**Mus musculus Magi2 Membrane-associated guanylate kinase, WW and PDZ domain-containing protein 2**

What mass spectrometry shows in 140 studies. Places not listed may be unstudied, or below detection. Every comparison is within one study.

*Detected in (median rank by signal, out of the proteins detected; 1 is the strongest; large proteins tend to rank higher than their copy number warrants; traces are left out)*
glomeruli [rank 150 of 9700 (1 study)]
podocytes [rank 100 of 3500 (1 study)]
kidney glomerulus [rank 290 of 8800 (1 study)]
glomerulus [rank 550 of 4200 (5 studies, 320 to 1400)]
thalamus [rank 840 of 8800 (1 study)]
frontal cortex [rank 950 of 5400 (2 studies, 140 to 1800)]
cerebral cortex [rank 1600 of 5600 (12 studies, middle half 1400 to 2200)]
dentate gyrus [rank 1500 of 4700 (1 study)]
prefrontal cortex [rank 1700 of 5100 (3 studies, 1100 to 2800)]
brain [rank 1900 of 5800 (32 studies, middle half 1600 to 2500)]
hippocampus [rank 1900 of 4900 (29 studies, middle half 1400 to 2300)]
striatum [rank 2100 of 5700 (7 studies, 990 to 3000)]
hypothalamus [rank 2300 of 6300 (5 studies, 1800 to 2400)]
corpus callosum [rank 2100 of 5100 (2 studies)]
cerebellum [rank 2600 of 6600 (5 studies, 2200 to 3400)]
sciatic nerve [rank 2700 of 6400 (5 studies, 1700 to 3800)]
cortical neurons (Mus musculus with West Nile virus) [rank 2400 of 4800 (1 study)]
astrocytes [rank 2800 of 6200 (1 study)]
mixed forebrain culture [rank 2000 of 3300 (1 study)]
cortex [rank 2600 of 5400 (2 studies, 2200 to 3100)]
kidney tubules [rank 2900 of 6100 (2 studies, 2800 to 3000)]
kidney [rank 3200 of 7300 (4 studies, 2900 to 4500)]
hippocampal neurons [rank 3200 of 7300 (2 studies, 2800 to 3700)]
retina [rank 3200 of 7300 (3 studies, 1700 to 4500)]
cortical neurons [rank 3000 of 6000 (5 studies, 750 to 4000)]
nucleus accumbens [rank 2800 of 5400 (1 study)]
cultured hippocampal neurons [rank 2800 of 4400 (1 study)]
forebrain [rank 3700 of 7600 (1 study)]
liver [rank 3600 of 6600 (3 studies, 3400 to 4000)]
intestine [rank 4000 of 7800 (2 studies, 3800 to 4200)]
midbrain [rank 3200 of 5100 (1 study)]
primary neurons [rank 4500 of 9200 (1 study)]
dorsal root ganglion [rank 4200 of 7900 (3 studies, 2800 to 4400)]
neural retina [rank 4000 of 6200 (2 studies, 3600 to 4400)]
pancreatic cancer cells [rank 4500 of 7100 (1 study)]

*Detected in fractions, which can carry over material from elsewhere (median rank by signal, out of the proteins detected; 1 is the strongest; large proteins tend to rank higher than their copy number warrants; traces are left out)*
cerebral cortex, synaptoneurosomes [rank 590 of 8600 (1 study)]
brain, membranes [rank 1000 of 4300 (2 studies, 850 to 1200)]
brain, synaptic vesicles [rank 910 of 3100 (1 study)]
hippocampus, synaptosomes [rank 1200 of 5000 (3 studies, 1100 to 2300)]
lung, nuclear extract [rank 1500 of 7400 (1 study)]
brain, synaptoneurosomes [rank 1200 of 4300 (1 study)]
cerebral cortex, synaptosomes [rank 1800 of 6400 (2 studies, 1200 to 2300)]
striatum, synaptosomes [rank 2200 of 7800 (1 study)]

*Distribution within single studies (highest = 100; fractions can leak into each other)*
brain 100, kidney 43, liver 18
brain 100, kidney 52, liver 41
brain 100, kidney 40
fractions of neural stem cells: nucleus 100, cytosol 34, whole 33

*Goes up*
4 weeks vs 1 week of age, in brain of C57BL/6J mice: 1.5× (n=9)

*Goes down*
anti-THSD7A IgG vs control IgG, in wild-type mice, in isolated glomeruli of mice: 2.3× (n=7)
spared nerve injury vs sham surgery, 14 days after, in sciatic nerve of 4-week-old male mice: 1.5× (n=6)

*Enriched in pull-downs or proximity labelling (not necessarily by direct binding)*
anti-gephyrin antibody 3B11 pull-down vs control IgG pull-down, in pull-downs with anti-gephyrin or control binders from cortex and hippocampus lysates of adult C57BL/6J mice vs pull-downs with control IgG from cortex and hippocampus lysates of adult C57BL/6J mice: quantified only in 3B11 antibody (n=3, technical repeats)
PSD95 turboID vs no turboID, in streptavidin pull-downs of biotinylated proteins from mouse cortical neurons: 4.1× (n=2)
β23-mCherry pull-down vs mCherry alone, in anti-mCherry immunoprecipitates from lentivirally transduced primary cortical neurons of mouse embryos cultured in vitro: quantified only in β23 bait (n=4)
PSD-targeted TurboID vs no TurboID, in streptavidin pull-downs from somatosensory cortex of Sim1-Cre mice (layer 5 PT neurons): 6.8× (n=2)
PSD-targeted TurboID vs cytoplasmic TurboID, in streptavidin pull-downs from somatosensory cortex of Sim1-Cre mice (layer 5 PT neurons): 2.3× (n=3)
APEX2 labeling vs APEX2-negative control, in streptavidin pull-downs from striatum of adult mice with APEX2 expressed in dopaminergic neurons: quantified only in Str APEX2 (n=4)
Anxa1-Cre APEX2 pull-down vs Cre-negative control, Lrrk2 G2019S vehicle, in streptavidin pull-downs of APEX2-biotinylated proteins from the striatum of adult mice with Anxa1-Cre-targeted dopamine axons: 6.8× (n=3)
Anxa1-Cre APEX2 pull-down vs Cre-negative control, Lrrk2 G2019S vehicle, in streptavidin pull-downs of APEX2-biotinylated proteins from the substantia nigra pars compacta of adult mice with Anxa1-Cre-targeted dopamine neurons: 7.6× (n=3)
APEX2 labeling vs APEX2-negative control, in streptavidin pull-downs from ventral midbrain of adult mice with APEX2 expressed in dopaminergic neurons: quantified only in VM APEX2 (n=4)

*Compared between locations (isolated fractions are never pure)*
dorsal spinal cord vs dorsal root ganglia, in Mus musculus: 1.6× higher (n=6)
kidney vs brain, in Mus musculus: 2.4× lower (n=2)
kidney vs brain, in Mus musculus: 2× lower (n=2)
kidney vs liver, ZT4, in Mus musculus nuclear extract: 3.2× lower (n=3)
kidney vs liver, ZT7, in Mus musculus nuclear extract: 2× lower (n=3)
kidney vs liver, ZT10, in Mus musculus nuclear extract: 2.3× lower (n=3)
liver vs brain, in Mus musculus: 5.4× lower (n=2)
liver vs brain, in Mus musculus: 2.4× lower (n=2)
lung vs liver, ZT7, in Mus musculus nuclear extract: 1.8× higher (n=3)
lung vs liver, ZT10, in Mus musculus nuclear extract: 4.1× higher (n=3)
nucleus vs whole cell input, in mouse neural stem cells: 3× higher (n=4)
nucleus vs cytosol, in mouse neural stem cells: 2.9× higher (n=4)

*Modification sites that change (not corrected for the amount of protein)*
S1016 phosphorylation (Q9WVQ1): pilocarpine-induced status epilepticus vs mock treatment, both 4 h after, diazepam given to both, in hippocampus of adult male C57BL/6N mice: 2.1× lower (n=4)
S1016 phosphorylation (Q9WVQ1): pilocarpine-induced status epilepticus vs mock treatment, both 24 h after, diazepam given to both, in hippocampus of adult male C57BL/6N mice: 1.6× lower (n=4)
S1118 phosphorylation (Q9WVQ1): high KCl (56 mM, 5 min) vs low KCl (5.6 mM, 5 min), in cultured hippocampal neurons from mouse embryos (DIV21): 1.8× lower (n=4)
S219 phosphorylation (Q9WVQ1): high KCl (56 mM, 5 min) vs low KCl (5.6 mM, 5 min), in cultured hippocampal neurons from mouse embryos (DIV21): 1.4× lower (n=4)
S417 phosphorylation (Q9WVQ1): high KCl (56 mM, 5 min) vs low KCl (5.6 mM, 5 min), in cultured hippocampal neurons from mouse embryos (DIV21): 2× higher (n=4)
S768 phosphorylation (Q9WVQ1): high KCl (56 mM, 5 min) vs low KCl (5.6 mM, 5 min), in cultured hippocampal neurons from mouse embryos (DIV21): 1.7× higher (n=4)
T1015 phosphorylation (Q9WVQ1): pilocarpine-induced status epilepticus vs mock treatment, both 24 h after, diazepam given to both, in hippocampus of adult male C57BL/6N mice: 1.3× lower (n=4)
Y361 phosphotyrosine (Q9WVQ1): Fgfr2 lacking exon 18 vs full-length Fgfr2, in mouse NMuMG mammary epithelial cells stably expressing the indicated construct: 2.8× lower (n=3)